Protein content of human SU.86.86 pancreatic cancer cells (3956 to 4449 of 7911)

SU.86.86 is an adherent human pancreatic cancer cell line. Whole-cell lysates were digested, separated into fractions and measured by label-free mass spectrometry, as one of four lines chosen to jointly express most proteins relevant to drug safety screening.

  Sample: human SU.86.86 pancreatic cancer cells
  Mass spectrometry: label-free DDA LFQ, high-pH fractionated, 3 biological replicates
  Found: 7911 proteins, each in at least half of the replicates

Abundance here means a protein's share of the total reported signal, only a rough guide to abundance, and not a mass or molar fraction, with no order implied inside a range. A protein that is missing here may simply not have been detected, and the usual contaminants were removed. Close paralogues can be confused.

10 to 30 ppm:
{"gene": "AACS", "accession": "Q86V21"}
{"gene": "AAK1", "accession": "Q2M2I8"}
{"gene": "ACTR5", "accession": "Q9H9F9"}
{"gene": "ADGRF1", "accession": "Q5T601"}
{"gene": "ADGRG6", "accession": "Q86SQ4"}
{"gene": "ADGRL2", "accession": "O95490"}
{"gene": "AFG2A", "accession": "Q8NB90"}
{"gene": "AGPAT3", "accession": "Q9NRZ7"}
{"gene": "AKAP11", "accession": "Q9UKA4"}
{"gene": "AKR1C3", "accession": "P42330"}
{"gene": "ALG11", "accession": "Q2TAA5"}
{"gene": "ALG9", "accession": "Q9H6U8"}
{"gene": "ANAPC2", "accession": "Q9UJX6"}
{"gene": "ANKMY2", "accession": "Q8IV38"}
{"gene": "ANO1", "accession": "Q5XXA6"}
{"gene": "ANTXR2", "accession": "P58335"}
{"gene": "ANXA9", "accession": "O76027"}
{"gene": "AP1S1", "accession": "P61966"}
{"gene": "ARID4B", "accession": "Q4LE39"}
{"gene": "ARIH1", "accession": "Q9Y4X5"}
{"gene": "ARMC1", "accession": "Q9NVT9"}
{"gene": "ARMC8", "accession": "Q8IUR7"}
{"gene": "ARVCF", "accession": "O00192"}
{"gene": "ASAP1", "accession": "Q9ULH1"}
{"gene": "ASCC2", "accession": "Q9H1I8"}
{"gene": "ASF1A", "accession": "Q9Y294"}
{"gene": "ASF1B", "accession": "Q9NVP2"}
{"gene": "ASPM", "accession": "Q8IZT6"}
{"gene": "ASPSCR1", "accession": "Q9BZE9"}
{"gene": "ATG3", "accession": "Q9NT62"}
{"gene": "ATG5", "accession": "Q9H1Y0"}
{"gene": "ATOX1", "accession": "O00244"}
{"gene": "ATP2A3", "accession": "Q93084"}
{"gene": "ATP5MJ", "accession": "P56378"}
{"gene": "ATP5PF", "accession": "P18859"}
{"gene": "ATP9A", "accession": "O75110"}
{"gene": "AVL9", "accession": "Q8NBF6"}
{"gene": "AXL", "accession": "P30530"}
{"gene": "BABAM2", "accession": "Q9NXR7"}
{"gene": "BBX", "accession": "Q8WY36"}
{"gene": "BCL7C", "accession": "Q8WUZ0"}
{"gene": "BRCA1", "accession": "P38398"}
{"gene": "BRD3", "accession": "Q15059"}
{"gene": "BRD7", "accession": "Q9NPI1"}
{"gene": "BRD8", "accession": "Q9H0E9"}
{"gene": "BRMS1L", "accession": "Q5PSV4"}
{"gene": "BSDC1", "accession": "Q9NW68"}
{"gene": "C15orf39", "accession": "Q6ZRI6"}
{"gene": "C2orf49", "accession": "Q9BVC5"}
{"gene": "C8orf82", "accession": "Q6P1X6"}
{"gene": "CAAP1", "accession": "Q9H8G2"}
{"gene": "CARMIL2", "accession": "Q6F5E8"}
{"gene": "CBX8", "accession": "Q9HC52"}
{"gene": "CC2D1A", "accession": "Q6P1N0"}
{"gene": "CC2D1B", "accession": "Q5T0F9"}
{"gene": "CCDC22", "accession": "O60826"}
{"gene": "CCDC50", "accession": "Q8IVM0"}
{"gene": "CCDC93", "accession": "Q567U6"}
{"gene": "CCL20", "accession": "P78556"}
{"gene": "CCNB1", "accession": "P14635"}
{"gene": "CCS", "accession": "O14618"}
{"gene": "CDCA3", "accession": "Q99618"}
{"gene": "CDK4", "accession": "P11802"}
{"gene": "CDKAL1", "accession": "Q5VV42"}
{"gene": "CDS2", "accession": "O95674"}
{"gene": "CEBPG", "accession": "P53567"}
{"gene": "CENPB", "accession": "P07199"}
{"gene": "CENPU", "accession": "Q71F23"}
{"gene": "CEP250", "accession": "Q9BV73"}
{"gene": "CEP43", "accession": "O95684"}
{"gene": "CETN2", "accession": "P41208"}
{"gene": "CHCHD1", "accession": "Q96BP2"}
{"gene": "CHCHD4", "accession": "Q8N4Q1"}
{"gene": "CHCHD6", "accession": "Q9BRQ6"}
{"gene": "CHD1L", "accession": "Q86WJ1"}
{"gene": "CHDH", "accession": "Q8NE62"}
{"gene": "CHMP2A", "accession": "O43633"}
{"gene": "CIAO1", "accession": "O76071"}
{"gene": "CLASP2", "accession": "O75122"}
{"gene": "CLEC16A", "accession": "Q2KHT3"}
{"gene": "CLGN", "accession": "O14967"}
{"gene": "CMTM6", "accession": "Q9NX76"}
{"gene": "CNOT11", "accession": "Q9UKZ1"}
{"gene": "CNOT2", "accession": "Q9NZN8"}
{"gene": "COA6", "accession": "Q5JTJ3"}
{"gene": "COA7", "accession": "Q96BR5"}
{"gene": "COL7A1", "accession": "Q02388"}
{"gene": "COMMD9", "accession": "Q9P000"}
{"gene": "COQ7", "accession": "Q99807"}
{"gene": "CORO2A", "accession": "Q92828"}
{"gene": "CPNE2", "accession": "Q96FN4"}
{"gene": "CPNE7", "accession": "Q9UBL6"}
{"gene": "CREBBP", "accession": "Q92793"}
{"gene": "CRYZL1", "accession": "O95825"}
{"gene": "CST3", "accession": "P01034"}
{"gene": "CTSH", "accession": "P09668"}
{"gene": "CYP2S1", "accession": "Q96SQ9"}
{"gene": "DAGLB", "accession": "Q8NCG7"}
{"gene": "DCTD", "accession": "P32321"}
{"gene": "DCTN3", "accession": "O75935"}
{"gene": "DCUN1D1", "accession": "Q96GG9"}
{"gene": "DCUN1D5", "accession": "Q9BTE7"}
{"gene": "DEGS1", "accession": "O15121"}
{"gene": "DERL1", "accession": "Q9BUN8"}
{"gene": "DERL2", "accession": "Q9GZP9"}
{"gene": "DHFR", "accession": "P00374"}
{"gene": "DHRS1", "accession": "Q96LJ7"}
{"gene": "DMAC1", "accession": "Q96GE9"}
{"gene": "DMAC2L", "accession": "Q99766"}
{"gene": "DNAJC16", "accession": "Q9Y2G8"}
{"gene": "DSC2", "accession": "Q02487"}
{"gene": "DUS3L", "accession": "Q96G46"}
{"gene": "DUSP12", "accession": "Q9UNI6"}
{"gene": "EDC3", "accession": "Q96F86"}
{"gene": "EFL1", "accession": "Q7Z2Z2"}
{"gene": "EIPR1", "accession": "Q53HC9"}
{"gene": "ELMO3", "accession": "Q96BJ8"}
{"gene": "EMC10", "accession": "Q5UCC4"}
{"gene": "EML2", "accession": "O95834"}
{"gene": "EML3", "accession": "Q32P44"}
{"gene": "ENPP4", "accession": "Q9Y6X5"}
{"gene": "EPHB4", "accession": "P54760"}
{"gene": "EPHX4", "accession": "Q8IUS5"}
{"gene": "ESRP2", "accession": "Q9H6T0"}
{"gene": "FAAH", "accession": "O00519"}
{"gene": "FADD", "accession": "Q13158"}
{"gene": "FAM111A", "accession": "Q96PZ2"}
{"gene": "FAM234A", "accession": "Q9H0X4"}
{"gene": "FAM83B", "accession": "Q5T0W9"}
{"gene": "FAM83F", "accession": "Q8NEG4"}
{"gene": "FAM83G", "accession": "A6ND36"}
{"gene": "FBLN1", "accession": "P23142"}
{"gene": "FCF1", "accession": "Q9Y324"}
{"gene": "FHOD1", "accession": "Q9Y613"}
{"gene": "FIGNL1", "accession": "Q6PIW4"}
{"gene": "FNTA", "accession": "P49354"}
{"gene": "FOSL2", "accession": "P15408"}
{"gene": "FRG1", "accession": "Q14331"}
{"gene": "FRMD6", "accession": "Q96NE9"}
{"gene": "GAK", "accession": "O14976"}
{"gene": "GALK2", "accession": "Q01415"}
{"gene": "GALNT1", "accession": "Q10472"}
{"gene": "GALNT10", "accession": "Q86SR1"}
{"gene": "GHITM", "accession": "Q9H3K2"}
{"gene": "GLE1", "accession": "Q53GS7"}
{"gene": "GLMN", "accession": "Q92990"}
{"gene": "GNAI1", "accession": "P63096"}
{"gene": "GNAQ", "accession": "P50148"}
{"gene": "GNB4", "accession": "Q9HAV0"}
{"gene": "GNG5", "accession": "P63218"}
{"gene": "GOLGA7", "accession": "Q7Z5G4"}
{"gene": "GOLT1B", "accession": "Q9Y3E0"}
{"gene": "GPC4", "accession": "O75487"}
{"gene": "GRAMD2B", "accession": "Q96HH9"}
{"gene": "GRK2", "accession": "P25098"}
{"gene": "GRN", "accession": "P28799"}
{"gene": "GTF2H3", "accession": "Q13889"}
{"gene": "GTPBP3", "accession": "Q969Y2"}
{"gene": "GUSB", "accession": "P08236"}
{"gene": "GXYLT1", "accession": "Q4G148"}
{"gene": "HAGH", "accession": "Q16775"}
{"gene": "HCLS1", "accession": "P14317"}
{"gene": "HDAC7", "accession": "Q8WUI4"}
{"gene": "HDHD3", "accession": "Q9BSH5"}
{"gene": "HIGD2A", "accession": "Q9BW72"}
{"gene": "HIRA", "accession": "P54198"}
{"gene": "HIRIP3", "accession": "Q9BW71"}
{"gene": "HJURP", "accession": "Q8NCD3"}
{"gene": "HLA-DRB1", "accession": "P01911"}
{"gene": "HMCES", "accession": "Q96FZ2"}
{"gene": "HMG20A", "accession": "Q9NP66"}
{"gene": "HMGCR", "accession": "P04035"}
{"gene": "HMGXB4", "accession": "Q9UGU5"}
{"gene": "HOOK2", "accession": "Q96ED9"}
{"gene": "HSD17B7", "accession": "P56937"}
{"gene": "HTT", "accession": "P42858"}
{"gene": "ICAM1", "accession": "P05362"}
{"gene": "IDI1", "accession": "Q13907"}
{"gene": "IDS", "accession": "P22304"}
{"gene": "IFT20", "accession": "Q8IY31"}
{"gene": "IGF1R", "accession": "P08069"}
{"gene": "IGSF8", "accession": "Q969P0"}
{"gene": "IL18", "accession": "Q14116"}
{"gene": "IMPA1", "accession": "P29218"}
{"gene": "IQGAP2", "accession": "Q13576"}
{"gene": "ISCA2", "accession": "Q86U28"}
{"gene": "ISCU", "accession": "Q9H1K1"}
{"gene": "ISOC2", "accession": "Q96AB3"}
{"gene": "ISYNA1", "accession": "Q9NPH2"}
{"gene": "ITPR2", "accession": "Q14571"}
{"gene": "ITPRIP", "accession": "Q8IWB1"}
{"gene": "JUN", "accession": "P05412"}
{"gene": "JUNB", "accession": "P17275"}
{"gene": "KCTD12", "accession": "Q96CX2"}
{"gene": "KCTD5", "accession": "Q9NXV2"}
{"gene": "KIN", "accession": "O60870"}
{"gene": "KLC4", "accession": "Q9NSK0"}
{"gene": "KLF5", "accession": "Q13887"}
{"gene": "KNL1", "accession": "Q8NG31"}
{"gene": "L3HYPDH", "accession": "Q96EM0"}
{"gene": "LAPTM5", "accession": "Q13571"}
{"gene": "LDAH", "accession": "Q9H6V9"}
{"gene": "LIG4", "accession": "P49917"}
{"gene": "LIMCH1", "accession": "Q9UPQ0"}
{"gene": "LLPH", "accession": "Q9BRT6"}
{"gene": "LMTK2", "accession": "Q8IWU2"}
{"gene": "LPCAT3", "accession": "Q6P1A2"}
{"gene": "LRRC20", "accession": "Q8TCA0"}
{"gene": "LRRFIP2", "accession": "Q9Y608"}
{"gene": "LSM3", "accession": "P62310"}
{"gene": "LSM6", "accession": "P62312"}
{"gene": "LTBP3", "accession": "Q9NS15"}
{"gene": "MACO1", "accession": "Q8N5G2"}
{"gene": "MAEA", "accession": "Q7L5Y9"}
{"gene": "MALSU1", "accession": "Q96EH3"}
{"gene": "MAP1LC3B/MAP1LC3B2", "accession": "Q9GZQ8"}
{"gene": "MAP2K4", "accession": "P45985"}
{"gene": "MAPK3", "accession": "P27361"}
{"gene": "MBD2", "accession": "Q9UBB5"}
{"gene": "MBD3", "accession": "O95983"}
{"gene": "MCRIP1", "accession": "C9JLW8"}
{"gene": "MCRIP2", "accession": "Q9BUT9"}
{"gene": "MECR", "accession": "Q9BV79"}
{"gene": "MED13", "accession": "Q9UHV7"}
{"gene": "MED8", "accession": "Q96G25"}
{"gene": "MEMO1", "accession": "Q9Y316"}
{"gene": "METTL13", "accession": "Q8N6R0"}
{"gene": "METTL14", "accession": "Q9HCE5"}
{"gene": "METTL9", "accession": "Q9H1A3"}
{"gene": "MGRN1", "accession": "O60291"}
{"gene": "MIB1", "accession": "Q86YT6"}
{"gene": "MKLN1", "accession": "Q9UL63"}
{"gene": "MLF2", "accession": "Q15773"}
{"gene": "MND1", "accession": "Q9BWT6"}
{"gene": "MON2", "accession": "Q7Z3U7"}
{"gene": "MOSPD2", "accession": "Q8NHP6"}
{"gene": "MPC2", "accession": "O95563"}
{"gene": "MPHOSPH6", "accession": "Q99547"}
{"gene": "MPV17", "accession": "P39210"}
{"gene": "MRM1", "accession": "Q6IN84"}
{"gene": "MRPL30", "accession": "Q8TCC3"}
{"gene": "MRPS11", "accession": "P82912"}
{"gene": "MRPS33", "accession": "Q9Y291"}
{"gene": "MSI2", "accession": "Q96DH6"}
{"gene": "MSRB2", "accession": "Q9Y3D2"}
{"gene": "MTO1", "accession": "Q9Y2Z2"}
{"gene": "MTX3", "accession": "Q5HYI7"}
{"gene": "MYCBP2", "accession": "O75592"}
{"gene": "MYL6B", "accession": "P14649"}
{"gene": "MYO5B", "accession": "Q9ULV0"}
{"gene": "NAGA", "accession": "P17050"}
{"gene": "NAXD", "accession": "Q8IW45"}
{"gene": "NCAPH2", "accession": "Q6IBW4"}
{"gene": "NCBP2", "accession": "P52298"}
{"gene": "NCOA7", "accession": "Q8NI08"}
{"gene": "NDE1", "accession": "Q9NXR1"}
{"gene": "NDUFAF1", "accession": "Q9Y375"}
{"gene": "NDUFAF7", "accession": "Q7L592"}
{"gene": "NDUFB1", "accession": "O75438"}
{"gene": "NDUFB3", "accession": "O43676"}
{"gene": "NDUFB6", "accession": "O95139"}
{"gene": "NEK9", "accession": "Q8TD19"}
{"gene": "NEPRO", "accession": "Q6NW34"}
{"gene": "NFATC2IP", "accession": "Q8NCF5"}
{"gene": "NFKB1", "accession": "P19838"}
{"gene": "NFYB", "accession": "P25208"}
{"gene": "NHLRC2", "accession": "Q8NBF2"}
{"gene": "NIPA1", "accession": "Q7RTP0"}
{"gene": "NOP10", "accession": "Q9NPE3"}
{"gene": "NPEPL1", "accession": "Q8NDH3"}
{"gene": "NRBP1", "accession": "Q9UHY1"}
{"gene": "NSD3", "accession": "Q9BZ95"}
{"gene": "NSMCE4A", "accession": "Q9NXX6"}
{"gene": "NSUN4", "accession": "Q96CB9"}
{"gene": "NTPCR", "accession": "Q9BSD7"}
{"gene": "NUBP2", "accession": "Q9Y5Y2"}
{"gene": "NUDT9", "accession": "Q9BW91"}
{"gene": "NUP42", "accession": "O15504"}
{"gene": "OAS1", "accession": "P00973"}
{"gene": "OFD1", "accession": "O75665"}
{"gene": "ORMDL2", "accession": "Q53FV1"}
{"gene": "OSBPL11", "accession": "Q9BXB4"}
{"gene": "OSGEP", "accession": "Q9NPF4"}
{"gene": "OTUD4", "accession": "Q01804"}
{"gene": "OTULINL", "accession": "Q9NUU6"}
{"gene": "P3H3", "accession": "Q8IVL6"}
{"gene": "PAFAH1B2", "accession": "P68402"}
{"gene": "PAFAH1B3", "accession": "Q15102"}
{"gene": "PAIP1", "accession": "Q9H074"}
{"gene": "PARL", "accession": "Q9H300"}
{"gene": "PARS2", "accession": "Q7L3T8"}
{"gene": "PCBD2", "accession": "Q9H0N5"}
{"gene": "PCYT2", "accession": "Q99447"}
{"gene": "PDSS2", "accession": "Q86YH6"}
{"gene": "PECR", "accession": "Q9BY49"}
{"gene": "PFDN4", "accession": "Q9NQP4"}
{"gene": "PFKFB2", "accession": "O60825"}
{"gene": "PHF23", "accession": "Q9BUL5"}
{"gene": "PHF6", "accession": "Q8IWS0"}
{"gene": "PHPT1", "accession": "Q9NRX4"}
{"gene": "PIN1", "accession": "Q13526"}
{"gene": "PIP4P2", "accession": "Q8N4L2"}
{"gene": "PITHD1", "accession": "Q9GZP4"}
{"gene": "PKN1", "accession": "Q16512"}
{"gene": "PLBD2", "accession": "Q8NHP8"}
{"gene": "PLCH1", "accession": "Q4KWH8"}
{"gene": "PLEK2", "accession": "Q9NYT0"}
{"gene": "PM20D2", "accession": "Q8IYS1"}
{"gene": "PNPLA8", "accession": "Q9NP80"}
{"gene": "POF1B", "accession": "Q8WVV4"}
{"gene": "POLA2", "accession": "Q14181"}
{"gene": "POLR1D", "accession": "P0DPB6"}
{"gene": "POLR2D", "accession": "O15514"}
{"gene": "POLR2L", "accession": "P62875"}
{"gene": "POLR3B", "accession": "Q9NW08"}
{"gene": "POMGNT1", "accession": "Q8WZA1"}
{"gene": "POMK", "accession": "Q9H5K3"}
{"gene": "PON3", "accession": "Q15166"}
{"gene": "PPHLN1", "accession": "Q8NEY8"}
{"gene": "PPIL1", "accession": "Q9Y3C6"}
{"gene": "PPM1B", "accession": "O75688"}
{"gene": "PPP2R5C", "accession": "Q13362"}
{"gene": "PRKAR1B", "accession": "P31321"}
{"gene": "PRKCZ", "accession": "Q05513"}
{"gene": "PROCR", "accession": "Q9UNN8"}
{"gene": "PRPF18", "accession": "Q99633"}
{"gene": "PRPSAP2", "accession": "O60256"}
{"gene": "PRR11", "accession": "Q96HE9"}
{"gene": "PRSS21", "accession": "Q9Y6M0"}
{"gene": "PSMG2", "accession": "Q969U7"}
{"gene": "PTPA", "accession": "Q15257"}
{"gene": "PTPN14", "accession": "Q15678"}
{"gene": "PTPN9", "accession": "P43378"}
{"gene": "RAB38", "accession": "P57729"}
{"gene": "RAB3B", "accession": "P20337"}
{"gene": "RABAC1", "accession": "Q9UI14"}
{"gene": "RABGGTA", "accession": "Q92696"}
{"gene": "RABL3", "accession": "Q5HYI8"}
{"gene": "RAD51C", "accession": "O43502"}
{"gene": "RAMAC", "accession": "Q9BTL3"}
{"gene": "RASA3", "accession": "Q14644"}
{"gene": "RAVER2", "accession": "Q9HCJ3"}
{"gene": "RBM45", "accession": "Q8IUH3"}
{"gene": "RBM7", "accession": "Q9Y580"}
{"gene": "RELL1", "accession": "Q8IUW5"}
{"gene": "RIDA", "accession": "P52758"}
{"gene": "RIGI", "accession": "O95786"}
{"gene": "RIPOR1", "accession": "Q6ZS17"}
{"gene": "RMC1", "accession": "Q96DM3"}
{"gene": "RMDN2", "accession": "Q96LZ7"}
{"gene": "RNF126", "accession": "Q9BV68"}
{"gene": "RNF149", "accession": "Q8NC42"}
{"gene": "RNF214", "accession": "Q8ND24"}
{"gene": "RPAP1", "accession": "Q9BWH6"}
{"gene": "RPP40", "accession": "O75818"}
{"gene": "RPRD1A", "accession": "Q96P16"}
{"gene": "RPS6KA3", "accession": "P51812"}
{"gene": "RPS6KA5", "accession": "O75582"}
{"gene": "RPUSD3", "accession": "Q6P087"}
{"gene": "RSRC1", "accession": "Q96IZ7"}
{"gene": "RUFY1", "accession": "Q96T51"}
{"gene": "SCAMP4", "accession": "Q969E2"}
{"gene": "SDE2", "accession": "Q6IQ49"}
{"gene": "SEC11C", "accession": "Q9BY50"}
{"gene": "SEC61G", "accession": "P60059"}
{"gene": "SELENOF", "accession": "O60613"}
{"gene": "SELENOT", "accession": "P62341"}
{"gene": "SERPINE2", "accession": "P07093"}
{"gene": "SETX", "accession": "Q7Z333"}
{"gene": "SFT2D1", "accession": "Q8WV19"}
{"gene": "SGPP1", "accession": "Q9BX95"}
{"gene": "SH3BGRL3", "accession": "Q9H299"}
{"gene": "SHOC2", "accession": "Q9UQ13"}
{"gene": "SHROOM2", "accession": "Q13796"}
{"gene": "SHROOM3", "accession": "Q8TF72"}
{"gene": "SIRT2", "accession": "Q8IXJ6"}
{"gene": "SIRT3", "accession": "Q9NTG7"}
{"gene": "SKP2", "accession": "Q13309"}
{"gene": "SLC12A6", "accession": "Q9UHW9"}
{"gene": "SLC16A1", "accession": "P53985"}
{"gene": "SLC20A2", "accession": "Q08357"}
{"gene": "SLC25A17", "accession": "O43808"}
{"gene": "SLC25A20", "accession": "O43772"}
{"gene": "SLC25A40", "accession": "Q8TBP6"}
{"gene": "SLC29A1", "accession": "Q99808"}
{"gene": "SLC30A5", "accession": "Q8TAD4"}
{"gene": "SLC30A6", "accession": "Q6NXT4"}
{"gene": "SLC37A2", "accession": "Q8TED4"}
{"gene": "SLC38A10", "accession": "Q9HBR0"}
{"gene": "SLC39A10", "accession": "Q9ULF5"}
{"gene": "SLC39A14", "accession": "Q15043"}
{"gene": "SLFN11", "accession": "Q7Z7L1"}
{"gene": "SLU7", "accession": "O95391"}
{"gene": "SMARCA2", "accession": "P51531"}
{"gene": "SMG1", "accession": "Q96Q15"}
{"gene": "SMIM12", "accession": "Q96EX1"}
{"gene": "SNX14", "accession": "Q9Y5W7"}
{"gene": "SNX19", "accession": "Q92543"}
{"gene": "SNX4", "accession": "O95219"}
{"gene": "SNX8", "accession": "Q9Y5X2"}
{"gene": "SPATA20", "accession": "Q8TB22"}
{"gene": "SPC24", "accession": "Q8NBT2"}
{"gene": "SPDL1", "accession": "Q96EA4"}
{"gene": "SPICE1", "accession": "Q8N0Z3"}
{"gene": "SPOUT1", "accession": "Q5T280"}
{"gene": "SREK1", "accession": "Q8WXA9"}
{"gene": "SRPK2", "accession": "P78362"}
{"gene": "STARD3NL", "accession": "O95772"}
{"gene": "STAT6", "accession": "P42226"}
{"gene": "STBD1", "accession": "O95210"}
{"gene": "STIM2", "accession": "Q9P246"}
{"gene": "STK10", "accession": "O94804"}
{"gene": "STK26", "accession": "Q9P289"}
{"gene": "STK38", "accession": "Q15208"}
{"gene": "STK39", "accession": "Q9UEW8"}
{"gene": "STRA6", "accession": "Q9BX79"}
{"gene": "STRN4", "accession": "Q9NRL3"}
{"gene": "STX17", "accession": "P56962"}
{"gene": "SUCO", "accession": "Q9UBS9"}
{"gene": "SVIP", "accession": "Q8NHG7"}
{"gene": "SYF2", "accession": "O95926"}
{"gene": "SYNE3", "accession": "Q6ZMZ3"}
{"gene": "SYNJ2", "accession": "O15056"}
{"gene": "TAB1", "accession": "Q15750"}
{"gene": "TAF9", "accession": "Q16594"}
{"gene": "TAOK1", "accession": "Q7L7X3"}
{"gene": "TASOR2", "accession": "Q5VWN6"}
{"gene": "TAX1BP1", "accession": "Q86VP1"}
{"gene": "TAX1BP3", "accession": "O14907"}
{"gene": "TBC1D24", "accession": "Q9ULP9"}
{"gene": "TBCE", "accession": "Q15813"}
{"gene": "TBPL1", "accession": "P62380"}
{"gene": "TENM3", "accession": "Q9P273"}
{"gene": "TFAP4", "accession": "Q01664"}
{"gene": "TFDP1", "accession": "Q14186"}
{"gene": "THOC7", "accession": "Q6I9Y2"}
{"gene": "TIGAR", "accession": "Q9NQ88"}
{"gene": "TIMP1", "accession": "P01033"}
{"gene": "TINAGL1", "accession": "Q9GZM7"}
{"gene": "TJP3", "accession": "O95049"}
{"gene": "TMCC1", "accession": "O94876"}
{"gene": "TMEM245", "accession": "Q9H330"}
{"gene": "TMEM70", "accession": "Q9BUB7"}
{"gene": "TMUB1", "accession": "Q9BVT8"}
{"gene": "TMUB2", "accession": "Q71RG4"}
{"gene": "TNFRSF21", "accession": "O75509"}
{"gene": "TNRC6B", "accession": "Q9UPQ9"}
{"gene": "TNS4", "accession": "Q8IZW8"}
{"gene": "TOR1B", "accession": "O14657"}
{"gene": "TP53I11", "accession": "O14683"}
{"gene": "TP53RK", "accession": "Q96S44"}
{"gene": "TPRKB", "accession": "Q9Y3C4"}
{"gene": "TRADD", "accession": "Q15628"}
{"gene": "TRAPPC3", "accession": "O43617"}
{"gene": "TRIM11", "accession": "Q96F44"}
{"gene": "TRIM21", "accession": "P19474"}
{"gene": "TRIM23", "accession": "P36406"}
{"gene": "TRIP10", "accession": "Q15642"}
{"gene": "TRIP6", "accession": "Q15654"}
{"gene": "TRMT5", "accession": "Q32P41"}
{"gene": "TTC27", "accession": "Q6P3X3"}
{"gene": "TTC4", "accession": "O95801"}
{"gene": "TTC9C", "accession": "Q8N5M4"}
{"gene": "TTF2", "accession": "Q9UNY4"}
{"gene": "TTYH3", "accession": "Q9C0H2"}
{"gene": "TUSC3", "accession": "Q13454"}
{"gene": "TWSG1", "accession": "Q9GZX9"}
{"gene": "TXNDC15", "accession": "Q96J42"}
{"gene": "UBE2E3", "accession": "Q969T4"}
{"gene": "UBQLN2", "accession": "Q9UHD9"}
{"gene": "UBR7", "accession": "Q8N806"}
{"gene": "UNC93B1", "accession": "Q9H1C4"}
{"gene": "UPF2", "accession": "Q9HAU5"}
{"gene": "VKORC1L1", "accession": "Q8N0U8"}
{"gene": "VPS16", "accession": "Q9H269"}
{"gene": "VPS33A", "accession": "Q96AX1"}
{"gene": "WDR6", "accession": "Q9NNW5"}
{"gene": "WDR70", "accession": "Q9NW82"}
{"gene": "WDR89", "accession": "Q96FK6"}
{"gene": "WRNIP1", "accession": "Q96S55"}
{"gene": "XPO6", "accession": "Q96QU8"}
{"gene": "YRDC", "accession": "Q86U90"}
{"gene": "YTHDF1", "accession": "Q9BYJ9"}
{"gene": "ZBTB2", "accession": "Q8N680"}
{"gene": "ZC3HAV1L", "accession": "Q96H79"}
{"gene": "ZNF106", "accession": "Q9H2Y7"}
{"gene": "ZNF384", "accession": "Q8TF68"}
{"gene": "ZNF462", "accession": "Q96JM2"}
{"gene": "ZNF532", "accession": "Q9HCE3"}
{"gene": "ZNF593", "accession": "O00488"}
{"gene": "ZNF609", "accession": "O15014"}
{"gene": "ZNF687", "accession": "Q8N1G0"}
{"gene": "ZNF800", "accession": "Q2TB10"}
{"gene": "ZNRD2", "accession": "O60232"}